# Proteome of sorted splenic B cell subsets from C57BL/6 mice [1-269 of 5395]

Four B cell populations were sorted by flow cytometry from the spleens of C57BL/6 mice and analysed by label-free mass spectrometry. Two are transitional B cells (T1 and T2), recent emigrants from the bone marrow that are still maturing. The other two are mature marginal zone and follicular B cells. This page combines all four subsets into one overall picture of what resting splenic B cells contain.

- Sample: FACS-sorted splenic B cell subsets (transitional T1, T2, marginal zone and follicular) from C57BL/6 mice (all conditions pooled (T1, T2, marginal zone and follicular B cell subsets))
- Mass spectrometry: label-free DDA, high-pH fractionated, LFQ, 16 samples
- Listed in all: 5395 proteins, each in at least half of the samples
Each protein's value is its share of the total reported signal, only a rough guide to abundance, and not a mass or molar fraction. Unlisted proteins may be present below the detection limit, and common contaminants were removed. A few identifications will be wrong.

| gene | accession | protein | share (ppm) |
| --- | --- | --- | --- |
| H2bc4/H2bc9 | Q6ZWY9 | Histone H2B type 1-C/E/G | 51000 |
| H4c1 | P62806 | Histone H4 | 45000 |
| H1-3 | P43277 | Histone H1.3 | 39000 |
| Actb | P60710 | Actin, cytoplasmic 1 | 33000 |
| H3c1 | P68433 | Histone H3.1 | 31000 |
| Hist1h2af/Hist1h2ap/Hist1h2ao/… | Q8CGP5 | Histone H2A type 1-F | 19000 |
| H1-5 | P43276 | Histone H1.5 | 13000 |
| H1-2 | P15864 | Histone H1.2 | 12000 |
| H1-4 | P43274 | Histone H1.4 | 8400 |
| Coro1a | O89053 | Coronin-1A | 8100 |
| Eef1a1 | P10126 | Elongation factor 1-alpha 1 | 6700 |
| Myh9 | Q8VDD5 | Myosin-9 | 6300 |
| Cfl1 | P18760 | Cofilin-1 | 5800 |
| Hnrnpa2b1 | O88569 | Heterogeneous nuclear ribonucleoproteins A2/B1 | 5700 |
| Lmnb1 | P14733 | Lamin-B1 | 5300 |
| Hspa8 | P63017 | Heat shock cognate 71 kDa protein | 4600 |
| Lcp1 | Q61233 | Plastin-2 | 4500 |
| Hsp90ab1 | P11499 | Heat shock protein HSP 90-beta | 4400 |
| Ppia | P17742 | Peptidyl-prolyl cis-trans isomerase A | 4400 |
| Msn | P26041 | Moesin | 4100 |
| Atp5f1b | P56480 | ATP synthase F(1) complex catalytic subunit beta, mitochondrial | 4000 |
| Hnrnpk | P61979 | Heterogeneous nuclear ribonucleoprotein K | 3900 |
| Hnrnpa3 | Q8BG05 | Heterogeneous nuclear ribonucleoprotein A3 | 3800 |
| H1-1 | P43275 | Histone H1.1 | 3700 |
| Atp5f1a | Q03265 | ATP synthase F(1) complex subunit alpha, mitochondrial | 3600 |
| Pfn1 | P62962 | Profilin-1 | 3600 |
| Eef2 | P58252 | Elongation factor 2 | 3500 |
| Tkt | P40142 | Transketolase | 3400 |
| Ncl | P09405 | Nucleolin | 3400 |
| Hmgb2 | P30681 | High mobility group protein B2 | 3300 |
| Hmgb1 | P63158 | High mobility group protein B1 | 3300 |
| Hnrnpu | Q8VEK3 | Heterogeneous nuclear ribonucleoprotein U | 3200 |
| Hnrnpm | Q9D0E1 | Heterogeneous nuclear ribonucleoprotein M | 3000 |
| Cltc | Q68FD5 | Clathrin heavy chain 1 | 2900 |
| Mdh2 | P08249 | Malate dehydrogenase, mitochondrial | 2900 |
| Slc25a5 | P51881 | ADP/ATP translocase 2 | 2800 |
| Pkm | P52480 | Pyruvate kinase PKM | 2800 |
| Iqgap1 | Q9JKF1 | Ras GTPase-activating-like protein IQGAP1 | 2800 |
| Tuba1b | P05213 | Tubulin alpha-1B chain | 2700 |
| Tpm3 | P21107 | Tropomyosin alpha-3 chain | 2700 |
| Flna | Q8BTM8 | Filamin-A | 2700 |
| Vim | P20152 | Vimentin | 2600 |
| Arhgdib | Q61599 | Rho GDP-dissociation inhibitor 2 | 2600 |
| Chd2 | E9PZM4 | Chromodomain-helicase-DNA-binding protein 2 | 2600 |
| Cse1l | Q9ERK4 | Exportin-2 | 2600 |
| Sfpq | Q8VIJ6 | Splicing factor, proline- and glutamine-rich | 2500 |
| Hnrnpd | Q60668 | Heterogeneous nuclear ribonucleoprotein D0 | 2500 |
| Macroh2a1 | Q9QZQ8 | Core histone macro-H2A.1 | 2500 |
| Eno1 | P17182 | Alpha-enolase | 2400 |
| Vcp | Q01853 | Transitional endoplasmic reticulum ATPase | 2300 |
| Tln1 | P26039 | Talin-1 | 2300 |
| Calr | P14211 | Calreticulin | 2300 |
| Ptpn6 | P29351 | Tyrosine-protein phosphatase non-receptor type 6 | 2200 |
| Irag2 | Q60664 | Inositol 1,4,5-triphosphate receptor associated 2 | 2200 |
| Hspa5 | P20029 | Endoplasmic reticulum chaperone BiP | 2200 |
| Ptma | P26350 | Prothymosin alpha | 2100 |
| Actr3 | Q99JY9 | Actin-related protein 3 | 2100 |
| Hsp90b1 | P08113 | Endoplasmin | 2100 |
| Anxa6 | P14824 | Annexin A6 | 2100 |
| Ddx5 | Q61656 | Probable ATP-dependent RNA helicase DDX5 | 2100 |
| Rps27a | P62983 | Ubiquitin-ribosomal protein eS31 fusion protein | 2100 |
| Tubb4b/Tubb4a | P68372 | Tubulin beta-4B chain | 2000 |
| Parp1 | P11103 | Poly [ADP-ribose] polymerase 1 | 2000 |
| Ywhaz | P63101 | 14-3-3 protein zeta/delta | 2000 |
| Samhd1 | Q60710 | Deoxynucleoside triphosphate triphosphohydrolase SAMHD1 | 2000 |
| Sptan1 | P16546 | Spectrin alpha chain, non-erythrocytic 1 | 2000 |
| Mdh1 | P14152 | Malate dehydrogenase, cytoplasmic | 1900 |
| Ddx39b | Q9Z1N5 | Spliceosome RNA helicase Ddx39b | 1900 |
| Rnf181 | Q9CY62 | E3 ubiquitin-protein ligase RNF181 | 1900 |
| Serpinb1a | Q9D154 | Leukocyte elastase inhibitor A | 1800 |
| Hspd1 | P63038 | 60 kDa heat shock protein, mitochondrial | 1800 |
| Taldo1 | Q93092 | Transaldolase | 1800 |
| Pdia3 | P27773 | Protein disulfide-isomerase A3 | 1800 |
| Wdr1 | O88342 | WD repeat-containing protein 1 | 1800 |
| Aldh2 | P47738 | Aldehyde dehydrogenase, mitochondrial | 1700 |
| Prdx1 | P35700 | Peroxiredoxin-1 | 1700 |
| Nme1 | P15532 | Nucleoside diphosphate kinase A | 1700 |
| Gapdh | P16858 | Glyceraldehyde-3-phosphate dehydrogenase | 1700 |
| Ahcy | P50247 | Adenosylhomocysteinase | 1700 |
| Dhx9 | O70133 | ATP-dependent RNA helicase A | 1700 |
| Tmsb4x | P20065 | Thymosin beta-4 | 1700 |
| Rps3 | P62908 | Small ribosomal subunit protein uS3 | 1700 |
| Hnrnpa1 | P49312 | Heterogeneous nuclear ribonucleoprotein A1 | 1700 |
| Sptbn1 | Q62261 | Spectrin beta chain, non-erythrocytic 1 | 1600 |
| Gdi2 | Q61598 | Rab GDP dissociation inhibitor beta | 1600 |
| Cap1 | P40124 | Adenylyl cyclase-associated protein 1 | 1500 |
| Npm1 | Q61937 | Nucleophosmin | 1500 |
| Vars1 | Q9Z1Q9 | Valine--tRNA ligase | 1500 |
| Pgk1 | P09411 | Phosphoglycerate kinase 1 | 1500 |
| Snrnp200 | Q6P4T2 | U5 small nuclear ribonucleoprotein 200 kDa helicase | 1500 |
| Arpc1b | Q9WV32 | Actin-related protein 2/3 complex subunit 1B | 1500 |
| H2az2/H2az1 | Q3THW5 | Histone H2A.V | 1500 |
| Lbr | Q3U9G9 | Delta(14)-sterol reductase LBR | 1400 |
| Rcc2 | Q8BK67 | Protein RCC2 | 1400 |
| Ldha | P06151 | L-lactate dehydrogenase A chain | 1400 |
| Prpf8 | Q99PV0 | Pre-mRNA-processing-splicing factor 8 | 1400 |
| Hnrnpa0 | Q9CX86 | Heterogeneous nuclear ribonucleoprotein A0 | 1400 |
| Aco2 | Q99KI0 | Aconitate hydratase, mitochondrial | 1400 |
| Hnrnpf | Q9Z2X1 | Heterogeneous nuclear ribonucleoprotein F | 1400 |
| Hnrnpl | Q8R081 | Heterogeneous nuclear ribonucleoprotein L | 1400 |
| Rps4x | P62702 | Small ribosomal subunit protein eS4 | 1400 |
| Ptprc | P06800 | Receptor-type tyrosine-protein phosphatase C | 1400 |
| Pdia4 | P08003 | Protein disulfide-isomerase A4 | 1300 |
| Aldoa | P05064 | Fructose-bisphosphate aldolase A | 1300 |
| Rps3a | P97351 | Small ribosomal subunit protein eS1 | 1300 |
| Numa1 | E9Q7G0 | Nuclear mitotic apparatus protein 1 | 1300 |
| Pyhin1/Ifi214 | Q8BV49 | Pyrin and HIN domain-containing protein 1 | 1300 |
| Uba1 | Q02053 | Ubiquitin-like modifier-activating enzyme 1 | 1300 |
| Esyt1 | Q3U7R1 | Extended synaptotagmin-1 | 1300 |
| Hp1bp3 | Q3TEA8 | Heterochromatin protein 1-binding protein 3 | 1300 |
| Trim28 | Q62318 | Transcription intermediary factor 1-beta | 1300 |
| Cs | Q9CZU6 | Citrate synthase, mitochondrial | 1200 |
| Arhgdia | Q99PT1 | Rho GDP-dissociation inhibitor 1 | 1200 |
| Top2b | Q64511 | DNA topoisomerase 2-beta | 1200 |
| Anp32a | O35381 | Acidic leucine-rich nuclear phosphoprotein 32 family member A | 1200 |
| Tpi1 | P17751 | Triosephosphate isomerase | 1200 |
| Akr1b1 | P45376 | Aldo-keto reductase family 1 member B1 | 1200 |
| Ywhae | P62259 | 14-3-3 protein epsilon | 1200 |
| Rbmxl1 | Q91VM5 | RNA binding motif protein, X-linked-like-1 | 1100 |
| Hspe1 | Q64433 | 10 kDa heat shock protein, mitochondrial | 1100 |
| Eftud2 | O08810 | 116 kDa U5 small nuclear ribonucleoprotein component | 1100 |
| Rplp0 | P14869 | Large ribosomal subunit protein uL10 | 1100 |
| Srsf1 | Q6PDM2 | Serine/arginine-rich splicing factor 1 | 1100 |
| Got2 | P05202 | Aspartate aminotransferase, mitochondrial | 1100 |
| Ighm | P01872 | Immunoglobulin heavy constant mu | 1100 |
| Hsp90aa1 | P07901 | Heat shock protein HSP 90-alpha | 1100 |
| Nono | Q99K48 | Non-POU domain-containing octamer-binding protein | 1100 |
| Syk | P48025 | Tyrosine-protein kinase SYK | 1100 |
| Hnrnpc | Q9Z204 | Heterogeneous nuclear ribonucleoproteins C1/C2 | 1100 |
| Mtx2 | O88441 | Metaxin-2 | 1100 |
| Hnrnpul2 | Q00PI9 | Heterogeneous nuclear ribonucleoprotein U-like protein 2 | 1100 |
| Canx | P35564 | Calnexin | 1100 |
| Ran | P62827 | GTP-binding nuclear protein Ran | 1100 |
| Dync1h1 | Q9JHU4 | Cytoplasmic dynein 1 heavy chain 1 | 1000 |
| Hspa4 | Q61316 | Heat shock 70 kDa protein 4 | 1000 |
| Rpl6 | P47911 | Large ribosomal subunit protein eL6 | 1000 |
| Cct8 | P42932 | T-complex protein 1 subunit theta | 1000 |
| Tufm | Q8BFR5 | Elongation factor Tu, mitochondrial | 1000 |
| Hcls1 | P49710 | Hematopoietic lineage cell-specific protein | 1000 |
| Rps13 | P62301 | Small ribosomal subunit protein uS15 | 1000 |
| Ddx21 | Q9JIK5 | Nucleolar RNA helicase 2 | 1000 |
| Rps16 | P14131 | Small ribosomal subunit protein uS9 | 1000 |
| Cct3 | P80318 | T-complex protein 1 subunit gamma | 1000 |
| Cotl1 | Q9CQI6 | Coactosin-like protein | 1000 |
| Nop56 | Q9D6Z1 | Nucleolar protein 56 | 1000 |
| Dock2 | Q8C3J5 | Dedicator of cytokinesis protein 2 | 1000 |
| Capzb | P47757 | F-actin-capping protein subunit beta | 1000 |
| Rac2 | Q05144 | Ras-related C3 botulinum toxin substrate 2 | 990 |
| Stip1 | Q60864 | Stress-induced-phosphoprotein 1 | 980 |
| Fbl | P35550 | rRNA 2'-O-methyltransferase fibrillarin | 960 |
| Eif4a1 | P60843 | Eukaryotic initiation factor 4A-I | 940 |
| Dhx15 | O35286 | ATP-dependent RNA helicase DHX15 | 940 |
| Psme1 | P97371 | Proteasome activator complex subunit 1 | 930 |
| Sf3b3 | Q921M3 | Splicing factor 3B subunit 3 | 920 |
| Rpn1 | Q91YQ5 | Dolichyl-diphosphooligosaccharide--protein glycosyltransferase subunit 1 | 910 |
| Hspa9 | P38647 | Stress-70 protein, mitochondrial | 910 |
| Arpc2 | Q9CVB6 | Actin-related protein 2/3 complex subunit 2 | 910 |
| Rps2 | P25444 | Small ribosomal subunit protein uS5 | 900 |
| Wdfy4 | E9Q2M9 | WD repeat- and FYVE domain-containing protein 4 | 900 |
| Swap70 | Q6A028 | Switch-associated protein 70 | 900 |
| Dek | Q7TNV0 | Protein DEK | 900 |
| Eif5a | P63242 | Eukaryotic translation initiation factor 5A-1 | 890 |
| Cbx3 | P23198 | Chromobox protein homolog 3 | 890 |
| Rps7 | P62082 | Small ribosomal subunit protein eS7 | 880 |
| Cct2 | P80314 | T-complex protein 1 subunit beta | 870 |
| Sf3b1 | Q99NB9 | Splicing factor 3B subunit 1 | 870 |
| Matr3 | Q8K310 | Matrin-3 | 870 |
| Park7 | Q99LX0 | Parkinson disease protein 7 homolog | 860 |
| Atp2a3 | Q64518 | Sarcoplasmic/endoplasmic reticulum calcium ATPase 3 | 860 |
| Actn4 | P57780 | Alpha-actinin-4 | 850 |
| Eif4a3 | Q91VC3 | Eukaryotic initiation factor 4A-III | 850 |
| Arpc4 | P59999 | Actin-related protein 2/3 complex subunit 4 | 840 |
| Rpl4 | Q9D8E6 | Large ribosomal subunit protein uL4 | 840 |
| Pml | Q60953 | Protein PML | 840 |
| Hnrnpr | Q8VHM5 | Heterogeneous nuclear ribonucleoprotein Q | 830 |
| Plcg2 | Q8CIH5 | 1-phosphatidylinositol 4,5-bisphosphate phosphodiesterase gamma-2 | 830 |
| Il16 | O54824 | Pro-interleukin-16 | 820 |
| Clic1 | Q9Z1Q5 | Chloride intracellular channel protein 1 | 820 |
| Rplp2 | P99027 | Large ribosomal subunit protein P2 | 820 |
| Eef1g | Q9D8N0 | Elongation factor 1-gamma | 810 |
| Fermt3 | Q8K1B8 | Fermitin family homolog 3 | 810 |
| Rack1 | P68040 | Small ribosomal subunit protein RACK1 | 800 |
| H2-D1 | P01899 | H-2 class I histocompatibility antigen, D-B alpha chain | 800 |
| Lsp1 | P19973 | Lymphocyte-specific protein 1 | 800 |
| Smc1a | Q9CU62 | Structural maintenance of chromosomes protein 1A | 800 |
| Rpl3 | P27659 | Large ribosomal subunit protein uL3 | 790 |
| Rps11 | P62281 | Small ribosomal subunit protein uS17 | 790 |
| Actr2 | P61161 | Actin-related protein 2 | 790 |
| Sod1 | P08228 | Superoxide dismutase [Cu-Zn] | 790 |
| Srsf2 | Q62093 | Serine/arginine-rich splicing factor 2 | 790 |
| Rpsa | P14206 | Small ribosomal subunit protein uS2 | 780 |
| Khsrp | Q3U0V1 | Far upstream element-binding protein 2 | 780 |
| Acsf2 | Q8VCW8 | Medium-chain acyl-CoA ligase ACSF2, mitochondrial | 780 |
| Rac1/Rac3 | P63001 | Ras-related C3 botulinum toxin substrate 1 | 780 |
| Tcp1 | P11983 | T-complex protein 1 subunit alpha | 780 |
| Dars1 | Q922B2 | Aspartate--tRNA ligase, cytoplasmic | 780 |
| Nop58 | Q6DFW4 | Nucleolar protein 58 | 780 |
| Rps18 | P62270 | Small ribosomal subunit protein uS13 | 770 |
| Pabpc1 | P29341 | Polyadenylate-binding protein 1 | 760 |
| Inpp5d | Q9ES52 | Phosphatidylinositol 3,4,5-trisphosphate 5-phosphatase 1 | 760 |
| Cct5 | P80316 | T-complex protein 1 subunit epsilon | 760 |
| Ppp2r1a | Q76MZ3 | Serine/threonine-protein phosphatase 2A 65 kDa regulatory subunit A alpha isoform | 750 |
| P4hb | P09103 | Protein disulfide-isomerase | 750 |
| Atp5po | Q9DB20 | ATP synthase peripheral stalk subunit OSCP, mitochondrial | 750 |
| Atic | Q9CWJ9 | Bifunctional purine biosynthesis protein ATIC | 750 |
| Ptbp1 | P17225 | Polypyrimidine tract-binding protein 1 | 740 |
| Cct4 | P80315 | T-complex protein 1 subunit delta | 740 |
| Chd4 | Q6PDQ2 | Chromodomain-helicase-DNA-binding protein 4 | 740 |
| Hcfc1 | Q61191 | Host cell factor 1 | 730 |
| Slc25a3 | Q8VEM8 | Solute carrier family 25 member 3 | 730 |
| Hadha | Q8BMS1 | Trifunctional enzyme subunit alpha, mitochondrial | 730 |
| Hnrnpab | Q99020 | Heterogeneous nuclear ribonucleoprotein A/B | 730 |
| Mybbp1a | Q7TPV4 | Myb-binding protein 1A | 730 |
| Cd74 | P04441 | H-2 class II histocompatibility antigen gamma chain | 720 |
| Rbbp4 | Q60972 | Histone-binding protein RBBP4 | 720 |
| Vdac2 | Q60930 | Non-selective voltage-gated ion channel VDAC2 | 720 |
| Rps9 | Q6ZWN5 | Small ribosomal subunit protein uS4 | 720 |
| Ezr | P26040 | Ezrin | 720 |
| Snx2 | Q9CWK8 | Sorting nexin-2 | 710 |
| Smarca5 | Q91ZW3 | SWI/SNF-related matrix-associated actin-dependent regulator of chromatin subfamily A member 5 | 710 |
| Apex1 | P28352 | DNA repair nuclease/redox regulator APEX1 | 710 |
| Phb1 | P67778 | Prohibitin 1 | 710 |
| Rps20 | P60867 | Small ribosomal subunit protein uS10 | 710 |
| Tardbp | Q921F2 | TAR DNA-binding protein 43 | 710 |
| Gnai2 | P08752 | Guanine nucleotide-binding protein G(i) subunit alpha-2 | 710 |
| Gsn | P13020 | Gelsolin | 700 |
| Csk | P41241 | Tyrosine-protein kinase CSK | 700 |
| Rhoa/Rhoc | Q9QUI0 | Transforming protein RhoA | 700 |
| Smchd1 | Q6P5D8 | Structural maintenance of chromosomes flexible hinge domain-containing protein 1 | 700 |
| Smc3 | Q9CW03 | Structural maintenance of chromosomes protein 3 | 700 |
| Ppp1ca | P62137 | Serine/threonine-protein phosphatase PP1-alpha catalytic subunit | 700 |
| Rps6 | P62754 | Small ribosomal subunit protein eS6 | 690 |
| Cand1 | Q6ZQ38 | Cullin-associated NEDD8-dissociated protein 1 | 690 |
| Rpl7 | P14148 | Large ribosomal subunit protein uL30 | 680 |
| Tcof1 | O08784 | Treacle protein | 680 |
| Mtco2 | P00405 | Cytochrome c oxidase subunit 2 | 680 |
| Thrap3 | Q569Z6 | Thyroid hormone receptor-associated protein 3 | 680 |
| Tmpo | Q61033 | Lamina-associated polypeptide 2, isoforms alpha/zeta | 670 |
| H2-Ab1 | P14483 | H-2 class II histocompatibility antigen, A beta chain | 670 |
| Prpf19 | Q99KP6 | Pre-mRNA-processing factor 19 | 670 |
| Ganab | Q8BHN3 | Neutral alpha-glucosidase AB | 670 |
| Arpc3 | Q9JM76 | Actin-related protein 2/3 complex subunit 3 | 660 |
| Cdc42 | P60766 | Cell division control protein 42 homolog | 660 |
| Hdgf | P51859 | Hepatoma-derived growth factor | 650 |
| Mndal | D0QMC3 | Myeloid cell nuclear differentiation antigen-like protein | 650 |
| Phb2 | O35129 | Prohibitin-2 | 650 |
| Arf1/Arf3 | P84078 | ADP-ribosylation factor 1 | 650 |
| Glud1 | P26443 | Glutamate dehydrogenase 1, mitochondrial | 650 |
| Lta4h | P24527 | Leukotriene A-4 hydrolase | 650 |
| Cd37 | Q61470 | Leukocyte antigen CD37 | 650 |
| Serbp1 | Q9CY58 | SERPINE1 mRNA-binding protein 1 | 650 |
| Ssb | P32067 | Lupus La protein homolog | 640 |
| Sf3a1 | Q8K4Z5 | Splicing factor 3A subunit 1 | 640 |
| Nup210 | Q9QY81 | Nuclear pore membrane glycoprotein 210 | 630 |
| Rpl10a | P53026 | Large ribosomal subunit protein uL1 | 630 |
| Sarnp | Q9D1J3 | SAP domain-containing ribonucleoprotein | 630 |
| Myo1g | Q5SUA5 | Unconventional myosin-Ig | 630 |
| Mthfd1l | Q3V3R1 | Monofunctional C1-tetrahydrofolate synthase, mitochondrial | 620 |
| Rpl17 | Q9CPR4 | Large ribosomal subunit protein uL22 | 620 |
| Tpr | F6ZDS4 | Nucleoprotein TPR | 620 |
| Uggt1 | Q6P5E4 | UDP-glucose:glycoprotein glucosyltransferase 1 | 620 |
| Acin1 | Q9JIX8 | Apoptotic chromatin condensation inducer in the nucleus | 620 |
| H2-Aa | P14434 | H-2 class II histocompatibility antigen, A-B alpha chain | 610 |
| Arhgef1 | Q61210 | Rho guanine nucleotide exchange factor 1 | 610 |
| Coro1b | Q9WUM3 | Coronin-1B | 610 |
| Snrpd2 | P62317 | Small nuclear ribonucleoprotein Sm D2 | 610 |
| Rbm14 | Q8C2Q3 | RNA-binding protein 14 | 610 |
| Eif3a | P23116 | Eukaryotic translation initiation factor 3 subunit A | 610 |
| Atp5pd | Q9DCX2 | ATP synthase peripheral stalk subunit d, mitochondrial | 610 |

Histones, including linker histone H1 variants, dominate the top of the list, as expected for small, quiescent lymphocytes with a large nucleus and little cytoplasm. Leukocyte-specific cytoskeletal regulators rank high, notably coronin-1A, plastin-2 and the haematopoietic Rho GDP-dissociation inhibitor 2. Because the subsets are pooled, proteins confined to one subset are diluted here. The 16 samples are four biological replicates of each of the four subsets, not 16 independent replicates of one population.